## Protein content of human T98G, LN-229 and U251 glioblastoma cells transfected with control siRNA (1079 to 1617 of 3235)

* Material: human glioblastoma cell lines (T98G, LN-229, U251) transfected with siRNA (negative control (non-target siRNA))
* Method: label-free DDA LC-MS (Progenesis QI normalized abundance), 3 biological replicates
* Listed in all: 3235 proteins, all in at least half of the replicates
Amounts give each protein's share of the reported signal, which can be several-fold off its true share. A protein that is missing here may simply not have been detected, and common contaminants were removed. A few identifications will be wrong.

* DDX23; 96 ppm
* NCSTN; 96 ppm
* TST; 95 ppm
* ERGIC1; 95 ppm
* ZNF207; 95 ppm
* SUMF2; 95 ppm
* MYADM; 95 ppm
* EIF2AK2; 95 ppm
* MRPS27; 95 ppm
* NASP; 94 ppm
* UBE2M; 94 ppm
* RPL7; 94 ppm
* SRM; 94 ppm
* CHORDC1; 93 ppm
* DDX19A; 93 ppm
* CFL2; 93 ppm
* DUT; 93 ppm
* RPL8; 93 ppm
* PPP1CB; 93 ppm
* RPS9; 93 ppm
* CCAR1; 93 ppm
* SRPRA; 92 ppm
* RAB35; 92 ppm
* ALDH3A1; 92 ppm
* MRPS22; 92 ppm
* BZW1; 92 ppm
* SPCS3; 92 ppm
* ATP2B1; 92 ppm
* FAM120A/FAM120C; 91 ppm
* MAPK1; 91 ppm
* ACP1; 91 ppm
* NEU1; 91 ppm
* SRRM1; 91 ppm
* PPT1; 91 ppm
* TMOD3; 90 ppm
* BYSL; 90 ppm
* PEPD; 90 ppm
* PAPSS2; 90 ppm
* AP2A2; 90 ppm
* SEC63; 90 ppm
* SAMHD1; 90 ppm
* LAMP1; 90 ppm
* CLPB; 89 ppm
* PSMD5; 89 ppm
* POLDIP2; 89 ppm
* YBX1; 89 ppm
* CELF1; 89 ppm
* RP2; 89 ppm
* PDIA5; 89 ppm
* U2SURP; 89 ppm
* RFC5; 89 ppm
* TGM2; 89 ppm
* RHEB; 88 ppm
* MARCKS; 88 ppm
* SART3; 88 ppm
* UNC45A; 87 ppm
* UFL1; 87 ppm
* AAAS; 87 ppm
* CSTF1; 87 ppm
* RSU1; 87 ppm
* CARM1; 86 ppm
* IPO4; 86 ppm
* DNAJC10; 86 ppm
* EMC7; 86 ppm
* SLC30A7; 86 ppm
* DNAJB1; 86 ppm
* LRRC15; 86 ppm
* NANS; 86 ppm
* UBA6; 85 ppm
* NDUFB10; 85 ppm
* TPM3; 85 ppm
* NIPSNAP3A; 85 ppm
* RPL10; 85 ppm
* NUP153; 85 ppm
* ANP32E; 85 ppm
* LOXL2; 85 ppm
* SMARCA5; 85 ppm
* NUP50; 85 ppm
* RAD50; 85 ppm
* PYCR2; 85 ppm
* AP3B1; 85 ppm
* CNBP; 84 ppm
* RAB18; 84 ppm
* BAG2; 84 ppm
* SNRNP40; 84 ppm
* APOBEC3B; 84 ppm
* DHCR7; 83 ppm
* PSMB6; 83 ppm
* PPM1G; 83 ppm
* LTA4H; 83 ppm
* REEP5; 83 ppm
* SRP14; 83 ppm
* ERLIN2; 83 ppm
* MSH2; 82 ppm
* SPCS2; 82 ppm
* LCP1; 82 ppm
* EMG1; 82 ppm
* PELP1; 82 ppm
* SMARCC2; 81 ppm
* TMX3; 81 ppm
* ECI2; 81 ppm
* STT3B; 81 ppm
* STOM; 81 ppm
* TMEM167A; 81 ppm
* PLXNB2; 81 ppm
* GSS; 80 ppm
* TMEM165; 80 ppm
* GCN1; 80 ppm
* PPP4C; 80 ppm
* GRHPR; 80 ppm
* LANCL1; 80 ppm
* U2AF1/U2AF1L4; 80 ppm
* VASP; 80 ppm
* SUGT1; 80 ppm
* SRP9; 80 ppm
* PLP2; 80 ppm
* TBL2; 79 ppm
* MTHFD1L; 79 ppm
* QKI; 79 ppm
* NAA15; 79 ppm
* EIF3J; 79 ppm
* EXOSC5; 79 ppm
* SEC23IP; 78 ppm
* PDHA1/PDHA2; 78 ppm
* UMPS; 78 ppm
* CBX5; 77 ppm
* HNRNPH2; 77 ppm
* NDUFA4; 77 ppm
* RPL10A; 76 ppm
* CENPB; 76 ppm
* RRM1; 76 ppm
* ATXN2L; 76 ppm
* IDH3G; 76 ppm
* MSH6; 75 ppm
* RPL14; 75 ppm
* POFUT2; 75 ppm
* RFC4; 75 ppm
* GAR1; 75 ppm
* ANXA4; 75 ppm
* MTHFD2; 75 ppm
* TNPO3; 75 ppm
* NUP214; 74 ppm
* DHX38; 74 ppm
* RPL35A; 74 ppm
* MMUT; 74 ppm
* PTGFRN; 74 ppm
* TUBB3; 74 ppm
* MRTO4; 73 ppm
* TRIM16/TRIM16L; 73 ppm
* BTF3; 73 ppm
* SMARCC1; 73 ppm
* SDF2L1; 73 ppm
* TRIP6; 73 ppm
* PRCP; 73 ppm
* SLC16A3; 73 ppm
* MRPL38; 73 ppm
* ESYT2; 72 ppm
* KDM1A; 72 ppm
* PLPP1; 72 ppm
* ATP5MK; 72 ppm
* UTRN; 72 ppm
* DPM1; 72 ppm
* PXDN; 72 ppm
* KPNA3; 71 ppm
* NDUFA10; 71 ppm
* OGFR; 71 ppm
* NRP1; 71 ppm
* RHOC; 71 ppm
* XPNPEP1; 71 ppm
* UBXN4; 71 ppm
* LAMTOR1; 71 ppm
* GNA13; 71 ppm
* ZMPSTE24; 71 ppm
* ADSL; 71 ppm
* AP3M1; 70 ppm
* GCLM; 70 ppm
* SF1; 70 ppm
* ACBD3; 70 ppm
* MAP4K4; 70 ppm
* ABCD3/INPP5D; 70 ppm
* PRPS2; 70 ppm
* PCYT1A; 69 ppm
* HSPA2; 69 ppm
* TPT1; 69 ppm
* WDR75; 69 ppm
* CYRIB; 69 ppm
* CARS1; 69 ppm
* DDX27; 69 ppm
* PFAS; 69 ppm
* COPZ1; 69 ppm
* POLR2A; 69 ppm
* P3H3; 69 ppm
* TACO1; 69 ppm
* MRPS23; 69 ppm
* PAF1; 68 ppm
* PAFAH1B1; 68 ppm
* RPS24; 68 ppm
* WDR5; 68 ppm
* PDE5A; 68 ppm
* CPT2; 68 ppm
* SPTLC1; 68 ppm
* SLC16A1; 68 ppm
* SNX3; 68 ppm
* KRT18; 67 ppm
* TOMM34; 67 ppm
* RAVER1; 67 ppm
* SNX2; 67 ppm
* CKAP5; 67 ppm
* TTN; 67 ppm
* RCOR1; 67 ppm
* SKIC8; 67 ppm
* NUP85; 67 ppm
* SF3A2; 67 ppm
* PRKAR2A; 66 ppm
* NUP107; 66 ppm
* QSOX2; 66 ppm
* SRSF2; 66 ppm
* EXOSC2; 66 ppm
* RPRD1B; 66 ppm
* CHD4; 66 ppm
* SUB1; 66 ppm
* OXCT1; 66 ppm
* LSM2; 66 ppm
* BZW2; 66 ppm
* DEK; 66 ppm
* WDR12; 65 ppm
* COPS5; 65 ppm
* WDR18; 65 ppm
* AP1M1; 65 ppm
* GOLGB1; 65 ppm
* GPX8; 64 ppm
* SEPTIN8; 64 ppm
* NUP54; 64 ppm
* PTRH2; 64 ppm
* SOAT1; 64 ppm
* RBM12; 64 ppm
* ENAH; 64 ppm
* MRE11; 64 ppm
* LUC7L2; 64 ppm
* FUCA1; 64 ppm
* TJP1; 64 ppm
* BLMH; 64 ppm
* TMCO1; 64 ppm
* DNPEP; 64 ppm
* SUPT5H; 64 ppm
* PLRG1; 64 ppm
* NUP43; 63 ppm
* PROCR; 63 ppm
* EXOSC7; 63 ppm
* SNRPA; 63 ppm
* ATP1B1; 63 ppm
* HSP90AB4P; 63 ppm
* SGSH; 63 ppm
* PSAT1; 63 ppm
* RHOA; 63 ppm
* EXOSC6; 62 ppm
* CD63; 62 ppm
* ALDH1B1; 62 ppm
* CLINT1; 62 ppm
* IPO9; 62 ppm
* SART1; 62 ppm
* SLC25A1; 62 ppm
* STAU1; 62 ppm
* MBNL1/MBNL2; 62 ppm
* NRDC/TCP11L2; 62 ppm
* LRPAP1; 62 ppm
* ACOT9; 62 ppm
* EBNA1BP2; 62 ppm
* ELOB; 62 ppm
* GLA; 61 ppm
* VPS26A; 61 ppm
* SEC23B; 61 ppm
* PREP; 61 ppm
* RDH11; 61 ppm
* THOC2; 61 ppm
* TCEA1/TCEA2; 61 ppm
* REXO2; 61 ppm
* RAD21; 61 ppm
* NLN; 61 ppm
* CUL4B; 61 ppm
* CBR3; 61 ppm
* ATXN10; 60 ppm
* B4GALNT1; 60 ppm
* HAT1; 60 ppm
* KPNA6; 60 ppm
* NUP88; 60 ppm
* ECE1; 60 ppm
* PDLIM4; 60 ppm
* FAP; 60 ppm
* EIF4A2; 60 ppm
* METAP2; 60 ppm
* SLC25A10; 60 ppm
* USP9X/USP9Y; 60 ppm
* WDR26; 60 ppm
* ITPA; 59 ppm
* TMEM33; 59 ppm
* NDUFA11; 59 ppm
* MRPL19; 59 ppm
* RAD23B; 59 ppm
* AHCYL1/AHCYL2; 59 ppm
* TSN; 59 ppm
* HMGCL; 59 ppm
* MPRIP; 58 ppm
* ACOT1; 58 ppm
* CPSF3; 58 ppm
* DIAPH1; 58 ppm
* ABHD11; 58 ppm
* DOCK10; 58 ppm
* DPP3; 58 ppm
* SOD1; 58 ppm
* TSFM; 58 ppm
* PHF5A; 58 ppm
* SNX9; 58 ppm
* CSTF2; 57 ppm
* NIBAN1; 57 ppm
* HIP1; 57 ppm
* UBAP2L; 57 ppm
* CSTF3; 57 ppm
* TMED9; 57 ppm
* PRKRA; 57 ppm
* PFN2; 57 ppm
* CSNK2A2; 57 ppm
* NIT2; 56 ppm
* NDUFA8; 56 ppm
* HSPA4L; 56 ppm
* MOV10; 56 ppm
* GEMIN5; 56 ppm
* SF3B4; 56 ppm
* MCTS1; 56 ppm
* S100A11; 56 ppm
* WDR36; 56 ppm
* LBR; 56 ppm
* SKP1; 56 ppm
* ABHD12; 56 ppm
* LARP1; 56 ppm
* EMC2; 55 ppm
* DNAJC13; 55 ppm
* IDE; 55 ppm
* CAPN1; 55 ppm
* HNRNPLL; 55 ppm
* PDHX; 55 ppm
* NDUFA13; 55 ppm
* NDUFV2; 55 ppm
* HGS; 55 ppm
* ARL1; 55 ppm
* FAM114A1; 55 ppm
* FAHD2A/FAHD2B; 55 ppm
* RPS21; 55 ppm
* ATP6V1C1; 54 ppm
* SCPEP1; 54 ppm
* PWP2; 54 ppm
* MRPL39; 54 ppm
* MCAM; 54 ppm
* AKR7A2; 54 ppm
* TAPBP; 54 ppm
* GORASP2; 54 ppm
* NAGK; 54 ppm
* PDLIM5; 54 ppm
* MYG1; 54 ppm
* SDCBP; 54 ppm
* MTA2; 54 ppm
* PRRC1; 54 ppm
* ATAD3B; 54 ppm
* RAB34; 53 ppm
* ENO2; 53 ppm
* SRSF10; 53 ppm
* MPST; 53 ppm
* ATP6V1E1; 53 ppm
* SPAG9; 53 ppm
* EXOSC9; 53 ppm
* ECHDC1; 53 ppm
* NIPSNAP2; 53 ppm
* UBR4; 53 ppm
* TBCB; 53 ppm
* MRPL13; 53 ppm
* RRAS; 53 ppm
* GPNMB; 52 ppm
* CPT1A; 52 ppm
* LMAN2L; 52 ppm
* THOC6; 52 ppm
* RAP1B/RAP1BL; 52 ppm
* MTAP; 52 ppm
* FARSA; 52 ppm
* NOMO3; 52 ppm
* TFG; 52 ppm
* TMED2; 52 ppm
* GMPPA; 52 ppm
* ACAD9; 52 ppm
* FKBP8; 52 ppm
* LIPA; 52 ppm
* PARVA; 52 ppm
* CPSF2; 52 ppm
* RBM8A; 52 ppm
* PURB; 52 ppm
* KDELR2; 51 ppm
* TOMM22; 51 ppm
* CNTNAP1; 51 ppm
* MRPL15; 51 ppm
* H2AC20; 51 ppm
* WDR43; 51 ppm
* NUP58; 51 ppm
* ACSL1; 51 ppm
* NXF1; 51 ppm
* PNP; 51 ppm
* GRWD1; 50 ppm
* CDK11A; 50 ppm
* SEC24D; 50 ppm
* TBRG4; 50 ppm
* CIAPIN1; 50 ppm
* MT-ATP6; 50 ppm
* BAG6; 50 ppm
* GNL3; 50 ppm
* ACADSB; 50 ppm
* IFIT3; 50 ppm
* SBDS; 50 ppm
* CPD; 50 ppm
* SEH1L; 50 ppm
* TPD52L2; 50 ppm
* NIP7; 50 ppm
* STX12; 49 ppm
* AK4; 49 ppm
* PBK; 49 ppm
* YME1L1; 49 ppm
* PURA; 49 ppm
* CDC37; 49 ppm
* EHD4; 49 ppm
* NCKAP1; 49 ppm
* ZNF326; 49 ppm
* ADD1; 49 ppm
* RAI14; 49 ppm
* MPDU1; 49 ppm
* PRKACA; 48 ppm
* CIRBP; 48 ppm
* UAP1; 48 ppm
* SMARCE1; 48 ppm
* AIP; 48 ppm
* SEC62; 48 ppm
* IFT25; 48 ppm
* DAB2; 48 ppm
* GAA; 48 ppm
* LSM12; 48 ppm
* MAN2B1; 48 ppm
* FAM98A; 48 ppm
* WDFY1; 47 ppm
* EIF4B; 47 ppm
* XPOT; 47 ppm
* CYB5R1; 47 ppm
* PPP2R2A; 47 ppm
* PCMT1; 47 ppm
* TTYH3; 47 ppm
* RAB32; 47 ppm
* NECTIN2; 47 ppm
* SCCPDH; 47 ppm
* ACP2; 46 ppm
* MACF1; 46 ppm
* SEC24A; 46 ppm
* PPP5C; 46 ppm
* S100A10; 46 ppm
* HLA-A; 46 ppm
* PTGES2; 46 ppm
* ILKAP; 46 ppm
* EIF1AY; 46 ppm
* SRI; 46 ppm
* ATAD1; 46 ppm
* UQCR10; 46 ppm
* ISOC2; 46 ppm
* PFKM; 46 ppm
* SEPHS1; 46 ppm
* DERL1; 46 ppm
* ATP1A2; 46 ppm
* ADRM1; 45 ppm
* RAC2; 45 ppm
* DOCK7; 45 ppm
* DNAJC7; 45 ppm
* HIBCH; 45 ppm
* MRPS35; 45 ppm
* MMP2; 45 ppm
* MBOAT7; 45 ppm
* ECPAS; 45 ppm
* AGO2/OR5L2/AGO1; 45 ppm
* PYGL; 45 ppm
* NOL6; 45 ppm
* ATP6V1H; 45 ppm
* CDK1; 45 ppm
* GRB2; 45 ppm
* FDFT1; 45 ppm
* TOLLIP; 45 ppm
* VPS29; 45 ppm
* UROD; 45 ppm
* LYPLA1; 45 ppm
* ACSF2; 44 ppm
* EXOSC10; 44 ppm
* P3H4; 44 ppm
* FTO; 44 ppm
* HINT1; 44 ppm
* COPS8; 44 ppm
* APOBEC3C; 44 ppm
* OCIAD1; 44 ppm
* TXNDC17; 44 ppm
* SNX18; 44 ppm
* HSPA13; 44 ppm
* CUTA; 44 ppm
* RHOT2; 44 ppm
* ARHGAP17; 44 ppm
* DNAJC11; 44 ppm
* SARS2; 44 ppm
* OXSR1; 44 ppm
* ILVBL; 44 ppm
* ELAC2; 44 ppm
* TRIP12; 44 ppm
* MPZL1; 44 ppm
* OSBP; 44 ppm
* LAMTOR2; 44 ppm
* LNPEP; 44 ppm
* HTATSF1; 43 ppm
* SEMA7A; 43 ppm
* PPIE; 43 ppm
* EXOC4; 43 ppm
* MKI67; 43 ppm
* ADNP; 43 ppm
* DCPS; 43 ppm
* BCAT2; 43 ppm
* PCK2; 43 ppm
* THOC1; 43 ppm
* EDIL3; 43 ppm
* ELOC; 43 ppm
* PAFAH1B2; 43 ppm
* NAGLU; 43 ppm
* PPP1R7; 43 ppm
* POLR2B; 42 ppm
* TMX2; 42 ppm
* CDC73; 42 ppm
* HMOX1; 42 ppm
* MICOS13; 42 ppm
* POLR1C; 42 ppm
* PIR; 42 ppm
* PIGS; 42 ppm
* UTP4; 42 ppm
* LNPK; 42 ppm